CHLRE_01g001750v5 (peptidylprolyl isomerase) in Chlamydomonas reinhardtii

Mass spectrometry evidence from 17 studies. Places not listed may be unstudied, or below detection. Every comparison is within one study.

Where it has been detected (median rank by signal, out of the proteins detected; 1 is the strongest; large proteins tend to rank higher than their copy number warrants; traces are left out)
  cultured cells — no. 980 of 2700 (15 studies, middle half 790 to 1200)

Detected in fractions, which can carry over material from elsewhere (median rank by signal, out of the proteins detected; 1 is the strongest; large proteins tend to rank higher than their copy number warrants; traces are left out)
  cultured cells, membranes — no. 300 of 1800 (1 study)

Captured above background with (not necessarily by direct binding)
  anti-HA pull-downs of plastid ribosomes (uL5c-HA) from Chlamydomonas reinhardtii CC-1690 cells vs anti-HA pull-downs from Chlamydomonas reinhardtii CC-1690 cells without HA-tagged protein | uL5c-HA pull-down vs untagged control, both at 25 °C | 22-fold (n=3)
  anti-HA pull-downs of plastid ribosomes (uL5c-HA) from Chlamydomonas reinhardtii CC-1690 cells vs anti-HA pull-downs from Chlamydomonas reinhardtii CC-1690 cells without HA-tagged protein | uL5c-HA pull-down vs untagged control, both after 15 min at 40 °C | 8.7-fold (n=3)